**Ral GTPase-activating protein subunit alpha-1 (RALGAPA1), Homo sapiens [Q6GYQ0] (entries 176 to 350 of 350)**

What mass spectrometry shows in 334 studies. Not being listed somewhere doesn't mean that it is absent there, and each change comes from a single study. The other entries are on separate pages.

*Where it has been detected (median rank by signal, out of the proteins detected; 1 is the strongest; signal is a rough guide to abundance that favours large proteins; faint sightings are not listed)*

  fibroblasts (Homo sapiens with human cytomegalovirus)	#4200 of 6600 (1 study)
  DAOY cells	#4400 of 7000 (1 study)
  KCNR cells	#4900 of 8700 (1 study)
  DLD-1 cells	#4700 of 8100 (2 studies, 4300 to 5200)
  hepatic stellate cells	#4200 of 6400 (1 study)
  patient-derived tumoroids	#4300 of 6600 (1 study)
  HFFF-TERT fibroblasts	#4400 of 7000 (1 study)
  induced pluripotent stem cells	#4700 of 7800 (7 studies, 4000 to 5400)
  HT-1080 cells	#4900 of 8500 (2 studies, 4600 to 5200)
  MIA PaCa-2 cells	#4700 of 7800 (2 studies, 4300 to 5100)
  pancreatic tumor	#4800 of 8200 (2 studies, 4500 to 5200)
  LS1034 cells	#4800 of 7900 (1 study)
  prostate cancer organoids	#4500 of 7100 (1 study)
  U937 cells	#4600 of 7300 (1 study)
  CD34+ hematopoietic stem/progenitor cells	#4600 of 7000 (1 study)
  pancreatic islets	#4600 of 6900 (1 study)
  mesenchymal stem cells	#4600 of 6900 (2 studies, 4300 to 4800)
  NCI-H2030 cells	#5000 of 7900 (1 study)
  IMR-90 cells	#4900 of 7500 (1 study)
  cultured cancer cells	#5100 of 8300 (1 study)
  QBI-293 cells	#4700 of 7000 (1 study)
  T-REx-293 cells	#4700 of 7100 (2 studies, 3600 to 5900)
  A2780 cells	#4900 of 7600 (2 studies, 4900 to 5000)
  neural progenitor cells	#4700 of 6700 (2 studies, 4000 to 5300)
  LS180 cells	#6000 of 11000 (1 study)
  1321N1 cells	#6000 of 11000 (1 study)
  lentoid bodies	#5500 of 8700 (1 study)
  SW620 cells	#5200 of 7900 (1 study)
  PANC-1 cells	#5400 of 8500 (2 studies, 5200 to 5600)
  SW480 cells	#5200 of 7900 (1 study)
  colorectal tumor	#5900 of 10000 (1 study)
  Huh7 cells	#6400 of 10000 (2 studies, 5800 to 7000)
  ovarian tumor	#6200 of 8900 (1 study)
  SK-MEL-28 cells	#6900 of 11000 (1 study)

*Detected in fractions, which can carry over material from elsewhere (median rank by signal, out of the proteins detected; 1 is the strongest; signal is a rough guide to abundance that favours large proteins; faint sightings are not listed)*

  iPSC-derived astrocytes, culture medium	#140 of 3100 (1 study)
  cerebral cortex, microvessels	#450 of 6100 (1 study)
  cerebral cortex, synaptoneurosomes	#1000 of 5400 (1 study)

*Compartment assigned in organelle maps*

  cytosol	NCI-H1568 cells, NCI-H2009 cells, NCI-H727 cells
  cytosol, including cytoskeleton	HCC827 cells, U251 cells

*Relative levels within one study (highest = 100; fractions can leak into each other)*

  SK-BR-3 cells 100, LCC2 cells 94, MCF7 cells 61, HCC1187 cells 56, down to BT-549 cells 44
  HCC1419 cells 100, T47D cells 98, MCF7 cells 57, HCC38 cells 56, down to SUM149PT cells 45
  foreskin fibroblasts 100, embryoid bodies 36, induced pluripotent stem cells 36
  foreskin fibroblasts 100, embryoid bodies 46, embryonic stem cells 35
  foreskin fibroblasts 100, embryoid bodies 59, embryonic stem cells 24
  REH cells 100, ALL-PO cells 75, HAL-01 cells 72, DND-41 cells 60, down to MOLT-17 cells 31
  TT cells 100, COR-L24 cells 73, SU.86.86 cells 11, KYSE-270 cells 5
  HEK293T cells 100, RPE1 cells 53, HCT116 cells 53, U2OS cells 37
  AsPC-1 cells 100, SW1990 cells 76, HPAC cells 43, MIA PaCa-2 cells 38, down to Panc 10.05 cells 16

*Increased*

  22Rv1 prostate cancer cells vs benign RWPE-1 cells, both in MEM [human 22Rv1 prostate cancer cells vs human RWPE-1 benign prostate epithelial cells]: 1.7x (n=3)
  osteogenic induction for 14 days vs growth medium (day 0), mock control cells [human ASC/TERT1 adipose-derived mesenchymal stem cells carrying an empty vector]: 1.9x (n=3)
  SARS-CoV-2 infection (24 h) vs mock [human Calu-3 cells]: 1.5x (n=3)
  cortical organoids (IDMA medium) vs undifferentiated iPSCs [10-week cortical organoids differentiated from human induced pluripotent stem cells vs human induced pluripotent stem cells (UCLiOO017-A-1 line)]: 3.9x (n=3)
  cortical organoids (BrainPhys medium) vs undifferentiated iPSCs [10-week cortical organoids differentiated from human induced pluripotent stem cells vs human induced pluripotent stem cells (UCLiOO017-A-1 line)]: 3.4x (n=3)
  14 days of differentiation (PBS) vs undifferentiated [human neural stem cells differentiated in culture for 14 days vs human neural stem cells in culture]: 1.9x (n=3)
  embryoid body differentiation vs undifferentiated stem cells [embryoid bodies differentiated from human H9 embryonic stem cells vs human H9 embryonic stem cells]: 1.3x (n=3)
  embryoid body differentiation vs undifferentiated stem cells [embryoid bodies differentiated from human HS980 embryonic stem cells vs human HS980 embryonic stem cells]: 2.4x (n=3)
  SBDS siRNA vs AllStars control siRNA, 2 days [human foreskin fibroblast line hFF]: 1.5x (n=3)
  venetoclax-azacitidine resistant subline vs parental [human HL-60 acute myeloid leukemia cells]: 1.8x (n=4)
  Ngn2-induced neurons (18 days) vs hiPSCs [human hiPSC-derived Ngn2-induced neurons vs human hiPSCs]: 26x (n=2)
  day 4 vs day 0 of neuronal differentiation [H9 human embryonic stem cells differentiating into induced neurons by NGN2 induction]: 1.5x (n=2)
  day 6 vs day 0 of neuronal differentiation [H9 human embryonic stem cells differentiating into induced neurons by NGN2 induction]: 1.7x (n=2)
  day 8 vs day 0 of neuronal differentiation [H9 human embryonic stem cells differentiating into induced neurons by NGN2 induction]: 1.6x (n=2)
  day 10 vs day 0 of neuronal differentiation [H9 human embryonic stem cells differentiating into induced neurons by NGN2 induction]: 1.9x (n=2)
  day 12 vs day 0 of neuronal differentiation [H9 human embryonic stem cells differentiating into induced neurons by NGN2 induction]: 2.2x (n=2)
  9 days of differentiation vs undifferentiated iPSCs [human iPSC-derived NGN2-induced glial-free excitatory neurons (igNeurons) differentiated from iPSCs]: 2.4x (n=3)
  day 40 neurons vs undifferentiated iPSCs [human iPSC-derived NGN2-induced glial-free excitatory neurons (igNeurons) differentiated from iPSCs]: 3.4x (n=3)
  day 7 of neuronal induction vs undifferentiated iPSCs [human iPSC-derived cells carrying doxycycline-inducible NGN2, cultured feeder-free]: 3.1x (n=3)
  day 14 of neuronal induction vs undifferentiated iPSCs [human iPSC-derived cells carrying doxycycline-inducible NGN2, cultured feeder-free]: 3.2x (n=3)
  day 7 of neuronal differentiation vs undifferentiated iPSCs [human KOLF2.1J iPSCs differentiated into neurons in culture]: 1.8x (n=5)
  day 10 of neuronal differentiation vs undifferentiated iPSCs [human KOLF2.1J iPSCs differentiated into neurons in culture]: 2.4x (n=5)
  day 14 of neuronal differentiation vs undifferentiated iPSCs [human KOLF2.1J iPSCs differentiated into neurons in culture]: 2.8x (n=5)
  day 21 of neuronal differentiation vs undifferentiated iPSCs [human KOLF2.1J iPSCs differentiated into neurons in culture]: 3.4x (n=5)
  day 28 of neuronal differentiation vs undifferentiated iPSCs [human KOLF2.1J iPSCs differentiated into neurons in culture]: 3.5x (n=5)
  day 5 vs day 3 of doxycycline-induced NGN3 differentiation [human NGN3-inducible iPSC-derived neurons (NGN3m line) differentiated in culture]: 1.6x (n=3)
  ATP6V1E1 knockdown vs non-targeting control [lysosomes isolated by Lyso-IP from human K562 CRISPRi cells (total lysosomal extract)]: 1.5x (n=3)
  differentiation day 4 (96 h) vs proliferating myoblasts (day -1) [immortalized human KM155C25 skeletal muscle satellite cells]: 1.4x (n=3)
  long-term estrogen-deprived (LTED) cells in their own estrogen-free medium vs parental cells in normal medium [human MCF7 breast cancer cells]: 1.7x (n=3)
  long-term estrogen deprivation vs parental regular medium [human MCF7 breast cancer cells]: 1.8x (n=3)
  5 uM brequinar (7 days) vs DMSO [human PaTu-8902 pancreatic cancer cells]: 1.3x (n=3)
  day 3 vs day 0 of neuronal induction, 2D culture [human ReNcell neural stem cells differentiated into neurons]: 1.5x (n=2)
  day 8 vs day 0 of neuronal induction, 2D culture [human ReNcell neural stem cells differentiated into neurons]: 2.3x (n=2)
  day 18 vs day 0 of neuronal induction, 2D culture [human ReNcell neural stem cells differentiated into neurons]: 1.9x (n=2)
  day 3 vs day 0 of neuronal induction, 3D culture [human ReNcell neural stem cells differentiated into neurons]: 1.5x (n=2); this study has 2 more such comparisons
  CTCF degradation by IAA (48 h) vs untreated [human SEM B-cell acute lymphoblastic leukemia cells carrying an auxin-inducible degron on CTCF]: 1.4x (n=3)
  differentiated vs undifferentiated, wild type [human SH-SY5Y neuroblastoma cells]: 2.5x (n=3)
  4 days vs 0 min of differentiation [human pluripotent stem cells differentiating into cerebral organoids]: 1.8x (n=4)
  8 days vs 0 min of differentiation [human pluripotent stem cells differentiating into cerebral organoids]: 3.2x (n=4)
  2% DMSO vs N2B27 medium without DMSO [human naive pluripotent stem cells differentiated in 2D culture toward trophectoderm]: 1.9x
  aging vs control [human WI-38 fibroblast cells]: 1.4x

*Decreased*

  long-term zinc treatment vs untreated [human 22Rv1 prostate cancer cells]: 2.2x (n=3)
  PTGES3 CRISPRi knockdown vs control sgRNA [human 22Rv1 prostate cancer cells expressing CRISPRi]: 1.5x (n=3)
  vemurafenib (24 h) vs untreated [human A375 melanoma cells]: 1.5x (n=3)
  EBV infection (7 days) vs uninfected [primary B cells isolated from human peripheral blood and cultured]: 1.4x (n=3)
  EBV infection (14 days) vs uninfected [primary B cells isolated from human peripheral blood and cultured]: 1.4x (n=3)
  day 25 vs day 0 of differentiation [human cerebral organoids derived from stem cells]: 2.2x (n=4)
  day 43 vs day 0 of differentiation [human cerebral organoids derived from stem cells]: 2x (n=4)
  day 70 vs day 0 of differentiation [human cerebral organoids derived from stem cells]: 3.1x (n=4)
  day 120 vs day 0 of differentiation [human cerebral organoids derived from stem cells]: 2.3x (n=4)
  STM METTL3 inhibitor vs DMSO [cultured human cells]: 1.4x (n=4)
  CB039 (24 h) vs DMSO [human HCT-116 colon cancer cells]: 1.5x (n=4)
  MG132 vs DMSO in cysteine-free medium [human HEK293T cells]: 2.2x (n=4)
  MARCHF6 knockout vs non-targeting control [human HEK293T cells]: 1.5x (n=3)
  Zika virus infection vs mock, in empty-vector control cells [human Huh7.5 hepatoma cells transduced with lentivirus]: quantified only in control mock (n=4)
  dengue virus 2 infection vs mock, in empty-vector control cells [human Huh7.5 hepatoma cells transduced with lentivirus]: quantified only in control mock (n=5)
  day 60 vs day 5 of maturation, cTnC D65A mutant [human iPSC-derived cardiomyocytes]: 3x (n=3)
  day 4 of differentiation vs day 0 iPSCs [human Ff-I01 iPSCs differentiated into hepatocyte-like cells in 2D culture]: 1.5x (n=2)
  MALAT1 knockdown vs negative control [human LM3 hepatocellular carcinoma cells]: quantified only in control (n=3)
  day 59 duct-like organoids vs day 13 pancreatic progenitors [pancreatic cells differentiated in vitro from human embryonic stem cell line HUES8]: 1.4x (n=3)
  48 h after enzymatic dissociation vs undissociated monolayer [human induced pluripotent stem cell-derived retinal pigment epithelium monolayers]: 1.5x (n=3)
  temozolomide for 6 days vs untreated [human U251 glioblastoma cells under continuous temozolomide treatment]: quantified only in Day 0 (n=5)

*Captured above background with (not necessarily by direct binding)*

  CAR-BirA BioID vs control construct [streptavidin pull-downs from human 16HBE bronchial epithelial cells]: quantified only in CAR-BirA (n=4)
  GFP-TRIB3 C-terminal deletion pull-down vs GFP alone [anti-GFP pull-downs from human HEK293T cells transiently expressing GFP-fusion proteins]: quantified only in TRIB3 dC (n=3)
  miniTurbo-CSNK1G1 (30 min biotin) vs miniTurbo-V5 alone (60 min biotin) [streptavidin pull-downs from human HEK293T cells]: quantified only in CK1γ1 bait (n=3)
  miniTurbo-CSNK1G3 (30 min biotin) vs miniTurbo-V5 alone (60 min biotin) [streptavidin pull-downs from human HEK293T cells]: quantified only in CK1γ3 bait (n=3)
  anti-AAK1 IP from wild-type vs AAK1 knockout cells [anti-AAK1 immunoprecipitates from human hTERT RPE1 cells]: quantified only in wild-type IP (n=4)
  ARNTL pull-down vs IgG, cells in FBS [RIME pull-downs from human LNCaP prostate cancer cells]: quantified only in ARNTL FBS (n=4)
  ARNTL pull-down vs IgG, cells treated with enzalutamide for 48 h [RIME pull-downs from human LNCaP prostate cancer cells]: quantified only in ARNTL enzalutamide (n=4)
  IFNAR1-TurboID vs Lyn11-GFP-TurboID, both with IFN-α2 for 60 min [streptavidin pull-downs of biotinylated proteins from human MRC-5/hTERT lung fibroblasts expressing TurboID fusions]: 7.1x (n=3)
  TYK2-TurboID vs TurboID-GFP-NES, no IFN-α2 [streptavidin pull-downs of biotinylated proteins from human MRC-5/hTERT lung fibroblasts expressing TurboID fusions]: quantified only in TYK2 0 min (n=3)
  TYK2-TurboID vs TurboID-GFP-NES, both with IFN-α2 for 20 min [streptavidin pull-downs of biotinylated proteins from human MRC-5/hTERT lung fibroblasts expressing TurboID fusions]: quantified only in TYK2 20 min (n=3)

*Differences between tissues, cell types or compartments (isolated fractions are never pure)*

  nucleus vs cytosol, resting cells [Homo sapiens CD4+ T cells]: 2.4x lower (n=3)
  membrane/organelle fraction vs cytosol, resting cells [Homo sapiens CD4+ T cells]: 1.9x lower (n=3)
  fibroblasts vs iPSCs [Homo sapiens]: 2.8x higher (n=3)
  foreskin fibroblasts vs H9 embryonic stem cells [Homo sapiens]: 2.8x higher (n=3)
  foreskin fibroblasts vs HS980 embryonic stem cells [Homo sapiens]: 4.2x higher (n=3)
  nuclear vs cytoplasmic fraction, mock-infected [Homo sapiens foreskin fibroblasts]: 3.1x lower (n=3)
  nucleus vs cytosol [human neural stem cells]: 1.7x lower (n=4)

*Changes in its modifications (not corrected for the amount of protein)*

  K1145 acetylation (Q6GYQ0): MS-275 (3 µM, 6 h) vs untreated [human HAP1 cells]: 1.3x lower (n=3)
  S1000 phosphorylation (Q6GYQ0): 10% serum (10 min) vs untreated [human MIA PaCa-2 cells]: 58x lower (n=4)
  S1478 phosphorylation (Q6GYQ0): 30 min anti-IgM stimulation vs unstimulated, both with DMSO solvent [human BL-2 Burkitt lymphoma cells]: 1.6x higher (n=2)
  S503 phosphorylation (Q6GYQ0): 10% serum (10 min) vs untreated [human DLD-1 cells]: 2.2x higher (n=4)
  S711 phosphorylation (Q6GYQ0): 30 min anti-IgM stimulation vs unstimulated, both with DMSO solvent [human BL-2 Burkitt lymphoma cells]: 2.3x higher (n=2)
  S711 phosphorylation (Q6GYQ0): 10% serum (10 min) vs untreated [human BT-474 cells]: 3.8x lower (n=4)
  S711 phosphorylation (Q6GYQ0): 10% serum (10 min) vs untreated [human cardiac myocytes (HCM) in culture]: 1.6x higher (n=4)
  S711 phosphorylation (Q6GYQ0): cisplatin for 24 h vs untreated, V5 control cells [human OVCAR5 ovarian cancer cells]: quantified only in V5 untreated (n=4)
  S721 phosphorylation (Q6GYQ0): 10% serum (10 min) vs untreated [human BT-474 cells]: 2.6x lower (n=4)
  S721 phosphorylation (Q6GYQ0): okadaic acid vs untreated [human retinal pigment epithelial cells]: 1.3x higher (n=3)
  S734 phosphorylation (Q6GYQ0): CRP-XL (10 µg/ml, 5 min) vs resting [washed blood platelets from healthy adult volunteers]: 2.3x higher (n=5)
  S740 phosphorylation (Q6GYQ0): CT45 siRNA vs control siRNA, untreated [human 59M ovarian cancer cells]: 1.9x lower (n=4)
  S740 phosphorylation (Q6GYQ0): okadaic acid vs untreated [human retinal pigment epithelial cells]: 1.4x lower (n=3)
  S773 phosphorylation (Q6GYQ0): 10% serum (10 min) vs untreated [human HaCaT cells]: 1.6x higher (n=4)
  S773 phosphorylation (Q6GYQ0): 2 µM rosiglitazone vs solvent control [differentiated human SGBS adipocytes at day 12]: quantified only in solvent (n=4)
  S775 phosphorylation (Q6GYQ0): CRP-XL (10 µg/ml, 5 min) vs resting [washed blood platelets from healthy adult volunteers]: 1.6x higher (n=5)
  S796 phosphorylation (Q6GYQ0): CRP-XL (10 µg/ml, 5 min) vs resting [washed blood platelets from healthy adult volunteers]: 1.8x lower (n=5)
  S797 phosphorylation (Q6GYQ0): 30 min anti-IgM stimulation vs unstimulated, both with DMSO solvent [human BL-2 Burkitt lymphoma cells]: 1.3x lower (n=2)
  S797 phosphorylation (Q6GYQ0): 10% serum (10 min) vs untreated [human cardiac myocytes (HCM) in culture]: 1.7x lower (n=4)
  S797 phosphorylation (Q6GYQ0): cisplatin for 24 h vs untreated, V5-CT45 cells [human OVCAR5 ovarian cancer cells]: 2.3x lower (n=4)
  S797 phosphorylation (Q6GYQ0): okadaic acid vs untreated [human retinal pigment epithelial cells]: 1.3x lower (n=3)
  S797 phosphorylation (Q6GYQ0): DYRK1A(WT)-SFB overexpression vs parental [human RPE-1 retinal pigment epithelial cells]: 1.3x higher (n=4)
  S797 phosphorylation (Q6GYQ0): kinase-dead DYRK1A(K188R)-SFB vs wild-type DYRK1A-SFB overexpression [human RPE-1 retinal pigment epithelial cells]: 1.4x lower (n=4)
  S797 phosphorylation (Q6GYQ0): 2 µM rosiglitazone vs solvent control [differentiated human SGBS adipocytes at day 12]: 2.6x lower (n=4)
  S860 phosphorylation (Q6GYQ0): okadaic acid vs untreated [human retinal pigment epithelial cells]: 2x lower (n=3)
  S860 phosphorylation (Q6GYQ0): DYRK1B-SFB overexpression (doxycycline, 36 h) vs DYRK1B control line [human RPE1 epithelial cells]: 2.2x lower (n=2)
  S860 phosphorylation (Q6GYQ0): DYRK1A(WT)-SFB overexpression vs parental [human RPE-1 retinal pigment epithelial cells]: 1.5x higher (n=4)
  S860 phosphorylation (Q6GYQ0): kinase-dead DYRK1A(K188R)-SFB vs wild-type DYRK1A-SFB overexpression [human RPE-1 retinal pigment epithelial cells]: 1.4x lower (n=4)
  S860 phosphorylation (Q6GYQ0): hypoxia and glucose deprivation vs normoxia and glucose-replete [human T24 bladder cancer cells]: 3.8x higher (n=3)
  S861 phosphorylation (Q6GYQ0): okadaic acid vs untreated [human retinal pigment epithelial cells]: 2.1x lower (n=3)
  S861 phosphorylation (Q6GYQ0): DYRK1A(WT)-SFB overexpression vs parental [human RPE-1 retinal pigment epithelial cells]: 1.5x lower (n=4)
  S861 phosphorylation (Q6GYQ0): kinase-dead DYRK1A(K188R)-SFB vs wild-type DYRK1A-SFB overexpression [human RPE-1 retinal pigment epithelial cells]: 1.5x higher (n=4)
  S861 phosphorylation (Q6GYQ0): 2 µM rosiglitazone vs solvent control [differentiated human SGBS adipocytes at day 12]: 1.6x higher (n=4)
  S861 phosphorylation (Q6GYQ0): differentiated adipocytes (solvent) vs preadipocytes [differentiated human SGBS adipocytes at day 12 vs human SGBS preadipocytes]: quantified only in solvent (n=4)
  S861 phosphorylation (Q6GYQ0): 4 days vs 0 min of differentiation [human pluripotent stem cells differentiating into cerebral organoids]: 1.4x lower (n=4)
  S861 phosphorylation (Q6GYQ0): MRTX1257 (24 h) vs DMSO [human SW837 colorectal cancer cells]: 1.4x higher (n=4)
  T737 phosphorylation (Q6GYQ0): CRP-XL (10 µg/ml, 5 min) vs resting [washed blood platelets from healthy adult volunteers]: 3.1x lower (n=5)
  T754 phosphorylation (Q6GYQ0): 30 min anti-IgM stimulation vs unstimulated, both with DMSO solvent [human BL-2 Burkitt lymphoma cells]: 1.8x lower (n=2)
  T754 phosphorylation (Q6GYQ0): CRP-XL (10 µg/ml, 5 min) vs resting [washed blood platelets from healthy adult volunteers]: 1.5x higher (n=5)
  T754 phosphorylation (Q6GYQ0): Salmonella infection (30 min) vs uninfected [human HCT116 cells]: 3.9x higher (n=3)
  T754 phosphorylation (Q6GYQ0): Salmonella infection (2 h) vs uninfected [human HCT116 cells]: 2.1x higher (n=3)
  T754 phosphorylation (Q6GYQ0): Salmonella infection for 2 h vs 30 min [human HCT116 cells]: 2x lower (n=3)
  T754 phosphorylation (Q6GYQ0): 10% serum (10 min) vs untreated [human ML-1 cells]: 1.5x lower (n=4)
  T754 phosphorylation (Q6GYQ0): okadaic acid vs untreated [human retinal pigment epithelial cells]: 1.4x lower (n=3)
  T754 phosphorylation (Q6GYQ0): DYRK1B-SFB overexpression (doxycycline, 36 h) vs DYRK1B control line [human RPE1 epithelial cells]: 1.7x higher (n=2)
  T754 phosphorylation (Q6GYQ0): differentiated adipocytes (solvent) vs preadipocytes [differentiated human SGBS adipocytes at day 12 vs human SGBS preadipocytes]: 1.9x higher (n=4)
  T754 phosphorylation (Q6GYQ0): 8 days vs 0 min of differentiation [human pluripotent stem cells differentiating into cerebral organoids]: 1.6x higher (n=4)
  T754 phosphorylation (Q6GYQ0): MRTX1257 (72 h) vs DMSO [human SW837 colorectal cancer cells]: 3.3x lower (n=4)